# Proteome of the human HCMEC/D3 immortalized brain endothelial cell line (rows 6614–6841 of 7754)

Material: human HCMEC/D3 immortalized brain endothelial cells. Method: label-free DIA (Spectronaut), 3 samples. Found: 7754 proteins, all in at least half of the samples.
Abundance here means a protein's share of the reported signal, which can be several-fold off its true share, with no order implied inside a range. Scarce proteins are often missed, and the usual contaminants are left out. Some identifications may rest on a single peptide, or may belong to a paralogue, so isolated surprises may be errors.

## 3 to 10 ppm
Symbol,Accession,Description
ABCB6,Q9NP58,ATP-binding cassette sub-family B member 6
ABCD4,O14678,Lysosomal cobalamin transporter ABCD4
ABI3BP,Q7Z7G0,Target of Nesh-SH3
AKR1C3,P42330,Aldo-keto reductase family 1 member C3
AKT3,Q9Y243,RAC-gamma serine/threonine-protein kinase
ALDH1A2,O94788,Retinal dehydrogenase 2
AMBRA1,Q9C0C7,Activating molecule in BECN1-regulated autophagy protein 1
ANKIB1,Q9P2G1,Ankyrin repeat and IBR domain-containing protein 1
ANKRD27,Q96NW4,Ankyrin repeat domain-containing protein 27
APC,P25054,Adenomatous polyposis coli protein
ARFGEF3,Q5TH69,Brefeldin A-inhibited guanine nucleotide-exchange protein 3
ARHGAP27,Q6ZUM4,Rho GTPase-activating protein 27
ARID3B,Q8IVW6,AT-rich interactive domain-containing protein 3B
ARL6,Q9H0F7,ADP-ribosylation factor-like protein 6
ARMCX2,Q7L311,Armadillo repeat-containing X-linked protein 2
ARMCX4,Q5H9R4,Armadillo repeat-containing X-linked protein 4
ATG4C,Q96DT6,Cysteine protease ATG4C
ATL1,Q8WXF7,Atlastin-1
ATP7A,Q04656,Copper-transporting ATPase 1
BLOC1S4,Q9NUP1,Biogenesis of lysosome-related organelles complex 1 subunit 4
BLTP2,Q14667,Bridge-like lipid transfer protein family member 2
BMX,P51813,Cytoplasmic tyrosine-protein kinase BMX
BTBD10,Q9BSF8,BTB/POZ domain-containing protein 10
C3orf38,Q5JPI3,Uncharacterized protein C3orf38
C6orf89,Q6UWU4,Bombesin receptor-activated protein C6orf89
CACNA1F,O60840,Voltage-dependent L-type calcium channel subunit alpha-1F
CALCRL,Q16602,Calcitonin gene-related peptide type 1 receptor
CAMLG,P49069,Guided entry of tail-anchored proteins factor CAMLG
CASP10,Q92851,Caspase-10
CC2D2A,Q9P2K1,Coiled-coil and C2 domain-containing protein 2A
CCDC32,Q9BV29,Coiled-coil domain-containing protein 32
CCDC85C,A6NKD9,Coiled-coil domain-containing protein 85C
CCDC92,Q53HC0,Coiled-coil domain-containing protein 92
CCM2,Q9BSQ5,Cerebral cavernous malformations 2 protein
CCR10,P46092,C-C chemokine receptor type 10
CDH13,P55290,Cadherin-13
CDKN2B,P42772,Cyclin-dependent kinase 4 inhibitor B
CERK,Q8TCT0,Ceramide kinase
CGAS,Q8N884,Cyclic GMP-AMP synthase
CIBAR1,A1XBS5,CBY1-interacting BAR domain-containing protein 1
CLN3,Q13286,Battenin
COL5A1,P20908,Collagen alpha-1(V) chain
CPEB4,Q17RY0,Cytoplasmic polyadenylation element-binding protein 4
CTIF,O43310,CBP80/20-dependent translation initiation factor
CTSS,P25774,Cathepsin S
CYP1A1,P04798,Cytochrome P450 1A1
DENND5B,Q6ZUT9,DENN domain-containing protein 5B
DHX40,Q8IX18,Probable ATP-dependent RNA helicase DHX40
DIPK1B,Q5VUD6,Divergent protein kinase domain 1B
DNAAF2,Q9NVR5,Protein kintoun
DPF3,Q92784,Zinc finger protein DPF3
DTNA,Q9Y4J8,Dystrobrevin alpha
DUS1L,Q6P1R4,tRNA-dihydrouridine(16/17) synthase [NAD(P)(+)]-like
EFCC1,Q9HA90,EF-hand and coiled-coil domain-containing protein 1
EGFL7,Q9UHF1,Epidermal growth factor-like protein 7
ELAPOR2,A8MWY0,Endosome/lysosome-associated apoptosis and autophagy regulator family member 2
EPHA4,P54764,Ephrin type-A receptor 4
ESPL1,Q14674,Separin
FBRS,Q9HAH7,Probable fibrosin-1
FES,P07332,Tyrosine-protein kinase Fes/Fps
FEZ2,Q9UHY8,Fasciculation and elongation protein zeta-2
FGD5,Q6ZNL6,"FYVE, RhoGEF and PH domain-containing protein 5"
FKRP,Q9H9S5,Ribitol 5-phosphate transferase FKRP
FRMD3,A2A2Y4,FERM domain-containing protein 3
FRMD4B,Q9Y2L6,FERM domain-containing protein 4B
GARRE1,O15063,Granule associated Rac and RHOG effector protein 1
GET1,O00258,Guided entry of tail-anchored proteins factor 1
GMIP,Q9P107,GEM-interacting protein
GNB1L,Q9BYB4,Guanine nucleotide-binding protein subunit beta-like protein 1
GORAB,Q5T7V8,RAB6-interacting golgin
GPRIN1,Q7Z2K8,G protein-regulated inducer of neurite outgrowth 1
GRAMD2B,Q96HH9,GRAM domain-containing protein 2B
GRK5,P34947,G protein-coupled receptor kinase 5
HDDC3,Q8N4P3,"Guanosine-3',5'-bis(diphosphate) 3'-pyrophosphohydrolase MESH1"
HEMK2,Q9Y5N5,Methyltransferase HEMK2
HERPUD1,Q15011,Homocysteine-responsive endoplasmic reticulum-resident ubiquitin-like domain member 1 protein
HMGCR,P04035,3-hydroxy-3-methylglutaryl-coenzyme A reductase
HMGXB4,Q9UGU5,HMG domain-containing protein 4
HPS5,Q9UPZ3,BLOC-2 complex member HPS5
HPSE,Q9Y251,Heparanase
HVCN1,Q96D96,Voltage-gated hydrogen channel 1
IFI44L,Q53G44,Interferon-induced protein 44-like
IFRD1,O00458,Interferon-related developmental regulator 1
IFT81,Q8WYA0,Intraflagellar transport protein 81 homolog
INPP5D,Q92835,"Phosphatidylinositol 3,4,5-trisphosphate 5-phosphatase 1"
IQSEC1,Q6DN90,IQ motif and SEC7 domain-containing protein 1
ITGA4,P13612,Integrin alpha-4
ITGB3BP,Q13352,Centromere protein R
ITM2C,Q9NQX7,Integral membrane protein 2C
JAG1,P78504,Protein jagged-1
JAG2,Q9Y219,Protein jagged-2
KATNBL1,Q9H079,KATNB1-like protein 1
KDM5A,P29375,Lysine-specific demethylase 5A
KDM6A,O15550,Lysine-specific demethylase 6A
KHDC4,Q7Z7F0,KH homology domain-containing protein 4
KIF26A,Q9ULI4,Kinesin-like protein KIF26A
KIF7,Q2M1P5,Kinesin-like protein KIF7
KLF16,Q9BXK1,Krueppel-like factor 16
KLHL42,Q9P2K6,Kelch-like protein 42
KRIT1,O00522,Krev interaction trapped protein 1
LAGE3,Q14657,EKC/KEOPS complex subunit LAGE3
LDB1,Q86U70,LIM domain-binding protein 1
LGALS9B/LGALS9C,Q3B8N2,Galectin-9B
LIAT1,Q6ZQX7,Protein LIAT1
LIN9,Q5TKA1,Protein lin-9 homolog
LZTS2,Q9BRK4,Leucine zipper putative tumor suppressor 2
MAGED4,Q96JG8,Melanoma-associated antigen D4
MAP1A,P78559,Microtubule-associated protein 1A
MAPK12,P53778,Mitogen-activated protein kinase 12
MASTL,Q96GX5,Serine/threonine-protein kinase greatwall
MAU2,Q9Y6X3,MAU2 chromatid cohesion factor homolog
MB21D2,Q8IYB1,Nucleotidyltransferase MB21D2
MCEE,Q96PE7,"Methylmalonyl-CoA epimerase, mitochondrial"
MCL1,Q07820,Induced myeloid leukemia cell differentiation protein Mcl-1
MCUB,Q9NWR8,"Calcium uniporter regulatory subunit MCUb, mitochondrial"
MECOM,Q03112,Histone-lysine N-methyltransferase MECOM
MED7,O43513,Mediator of RNA polymerase II transcription subunit 7
MEGF8,Q7Z7M0,Multiple epidermal growth factor-like domains protein 8
MTIF3,Q9H2K0,"Translation initiation factor IF-3, mitochondrial"
MTUS1,Q9ULD2,Microtubule-associated tumor suppressor 1
NANP,Q8TBE9,N-acylneuraminate-9-phosphatase
NDUFAF6,Q330K2,"NADH dehydrogenase (ubiquinone) complex I, assembly factor 6"
NEK3,P51956,Serine/threonine-protein kinase Nek3
NFAT5,O94916,Nuclear factor of activated T-cells 5
NFRKB,Q6P4R8,Nuclear factor related to kappa-B-binding protein
NHLRC3,Q5JS37,NHL repeat-containing protein 3
NR2F6,P10588,Nuclear receptor subfamily 2 group F member 6
NTN4,Q9HB63,Netrin-4
OR4K13,Q8NH42,Olfactory receptor 4K13
P2RX4,Q99571,P2X purinoceptor 4
PALD1,Q9ULE6,Paladin
PDE3A,Q14432,"cGMP-inhibited 3',5'-cyclic phosphodiesterase 3A"
PEX1,O43933,Peroxisomal ATPase PEX1
PFKFB3,Q16875,"6-phosphofructo-2-kinase/fructose-2,6-bisphosphatase 3"
PIKFYVE,Q9Y2I7,1-phosphatidylinositol 3-phosphate 5-kinase
PITPNC1,Q9UKF7,Cytoplasmic phosphatidylinositol transfer protein 1
PLA2G7,Q13093,Platelet-activating factor acetylhydrolase
PREX2,Q70Z35,"Phosphatidylinositol 3,4,5-trisphosphate-dependent Rac exchanger 2 protein"
PRXL2C,Q7RTV5,Peroxiredoxin-like 2C
PSEN2,P49810,Presenilin-2
PSRC1,Q6PGN9,Proline/serine-rich coiled-coil protein 1
PUS7L,Q9H0K6,Pseudouridylate synthase PUS7L
QSER1,Q2KHR3,Glutamine and serine-rich protein 1
R3HDM1,Q15032,R3H domain-containing protein 1
RAB11FIP3,O75154,Rab11 family-interacting protein 3
RAB3IP,Q96QF0,Rab-3A-interacting protein
RAI1,Q7Z5J4,Retinoic acid-induced protein 1
RAPGEF1,Q13905,Rap guanine nucleotide exchange factor 1
RB1CC1,Q8TDY2,RB1-inducible coiled-coil protein 1
RELB,Q01201,Transcription factor RelB
RGPD5,Q99666,RANBP2-like and GRIP domain-containing protein 5/6
RGS3,P49796,Regulator of G-protein signaling 3
RILPL2,Q969X0,RILP-like protein 2
RIN2,Q8WYP3,Ras and Rab interactor 2
ROBO4,Q8WZ75,Roundabout homolog 4
RPUSD4,Q96CM3,"Pseudouridylate synthase RPUSD4, mitochondrial"
SAMD9L,Q8IVG5,Sterile alpha motif domain-containing protein 9-like
SAP30L,Q9HAJ7,Histone deacetylase complex subunit SAP30L
SCRN2,Q96FV2,Secernin-2
SECISBP2L,Q93073,Selenocysteine insertion sequence-binding protein 2-like
SEMA7A,O75326,Semaphorin-7A
SGSM3,Q96HU1,Small G protein signaling modulator 3
SIRT3,Q9NTG7,"NAD-dependent protein deacetylase sirtuin-3, mitochondrial"
SLC12A5,Q9H2X9,Solute carrier family 12 member 5
SLC25A15,Q9Y619,Mitochondrial ornithine transporter 1
SLC25A29,Q8N8R3,Mitochondrial basic amino acids transporter
SLC25A44,Q96H78,Solute carrier family 25 member 44
SLC31A1,O15431,High affinity copper uptake protein 1
SLC35C2,Q9NQQ7,Solute carrier family 35 member C2
SLC35F2,Q8IXU6,Solute carrier family 35 member F2
SLC39A11,Q8N1S5,Zinc transporter ZIP11
SLC9A7,Q96T83,Sodium/hydrogen exchanger 7
SLITRK4,Q8IW52,SLIT and NTRK-like protein 4
SMPDL3A,Q92484,Cyclic GMP-AMP phosphodiesterase SMPDL3A
SNN,O75324,Stannin
SOX17,Q9H6I2,Transcription factor SOX-17
SPATA33,Q96N06,Spermatogenesis-associated protein 33
ST3GAL6,Q9Y274,"Type 2 lactosamine alpha-2,3-sialyltransferase"
ST7,Q9NRC1,Suppressor of tumorigenicity 7 protein
STK11IP,Q8N1F8,Serine/threonine-protein kinase 11-interacting protein
STN1,Q9H668,CST complex subunit STN1
STRIP2,Q9ULQ0,Striatin-interacting protein 2
SUMO2,P61956,Small ubiquitin-related modifier 2
TBC1D1,Q86TI0,TBC1 domain family member 1
TBC1D7,Q9P0N9,TBC1 domain family member 7
TCF3,P15923,Transcription factor E2-alpha
TCTN3,Q6NUS6,Tectonic-3
TEK,Q02763,Angiopoietin-1 receptor
TENT4B,Q8NDF8,Terminal nucleotidyltransferase 4B
TEPSIN,Q96N21,AP-4 complex accessory subunit Tepsin
THAP11,Q96EK4,THAP domain-containing protein 11
THEMIS2,Q5TEJ8,Protein THEMIS2
THNSL1,Q8IYQ7,Threonine synthase-like 1
TICAM2,Q86XR7,TIR domain-containing adapter molecule 2
TIE1,P35590,Tyrosine-protein kinase receptor Tie-1
TIPIN,Q9BVW5,TIMELESS-interacting protein
TMCC3,Q9ULS5,Transmembrane and coiled-coil domain protein 3
TMCO3,Q6UWJ1,Transmembrane and coiled-coil domain-containing protein 3
TMCO4,Q5TGY1,Transmembrane and coiled-coil domain-containing protein 4
TMEM120A,Q9BXJ8,Transmembrane protein 120A
TMEM147,Q9BVK8,BOS complex subunit TMEM147
TMEM259,Q4ZIN3,Membralin
TMEM87B,Q96K49,Transmembrane protein 87B
TMEM88,Q6PEY1,Transmembrane protein 88
TNFSF4,P23510,Tumor necrosis factor ligand superfamily member 4
TOR2A,Q5JU69,Torsin-2A
TRIM14,Q14142,Tripartite motif-containing protein 14
TSKU,Q8WUA8,Tsukushi
TTC33,Q6PID6,Tetratricopeptide repeat protein 33
TXNDC11,Q6PKC3,Thioredoxin domain-containing protein 11
USF2,Q15853,Upstream stimulatory factor 2
USP34,Q70CQ2,Ubiquitin carboxyl-terminal hydrolase 34
VPS8,Q8N3P4,Vacuolar protein sorting-associated protein 8 homolog
VSIR,Q9H7M9,V-type immunoglobulin domain-containing suppressor of T-cell activation
WDR54,Q9H977,WD repeat-containing protein 54
WDR62,O43379,WD repeat-containing protein 62
WWP1,Q9H0M0,NEDD4-like E3 ubiquitin-protein ligase WWP1
YJU2B,P13994,Probable splicing factor YJU2B
YY1AP1,Q9H869,YY1-associated protein 1
ZBTB21,Q9ULJ3,Zinc finger and BTB domain-containing protein 21
ZBTB9,Q96C00,Zinc finger and BTB domain-containing protein 9
ZER1,Q7Z7L7,Protein zer-1 homolog
ZFAND5,O76080,AN1-type zinc finger protein 5
ZNF22,P17026,Zinc finger protein 22
ZNF280D,Q6N043,Zinc finger protein 280D
ZNF644,Q9H582,Zinc finger protein 644
ZNF787,Q6DD87,Zinc finger protein 787
ZSWIM8,A7E2V4,Zinc finger SWIM domain-containing protein 8